Title: SAUSA300_1579 (Aminotransferase, class V), Staphylococcus aureus

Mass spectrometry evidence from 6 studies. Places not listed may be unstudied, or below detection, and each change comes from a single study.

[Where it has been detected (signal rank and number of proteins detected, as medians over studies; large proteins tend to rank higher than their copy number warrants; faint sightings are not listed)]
  cultured cells; no. 750 of 1400 (6 studies, 610 to 980)

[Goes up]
  Staphylococcus aureus USA300 Lac (JE2) cells | 6 µM L15 (5 h) vs DMSO | 1.6x (n=4)

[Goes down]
  secreted proteins from Staphylococcus aureus USA300 LAC cultures grown in TSB | 6 h vs 3 h of growth | 2.1x (n=4)